Title: PPA1 – Inorganic pyrophosphatase, Macaca fascicularis

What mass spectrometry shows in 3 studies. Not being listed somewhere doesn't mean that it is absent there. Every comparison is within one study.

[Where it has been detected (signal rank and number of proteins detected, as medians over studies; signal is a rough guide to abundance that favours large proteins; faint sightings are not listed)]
  liver  rank 380 of 4300 (1 study)
  cerebral cortex  rank 440 of 5300 (1 study)
  spinal cord  rank 500 of 5200 (1 study)

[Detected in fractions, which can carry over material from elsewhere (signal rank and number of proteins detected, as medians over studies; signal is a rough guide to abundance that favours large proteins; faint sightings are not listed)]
  cerebral cortex, synaptosomes  rank 580 of 7900 (1 study)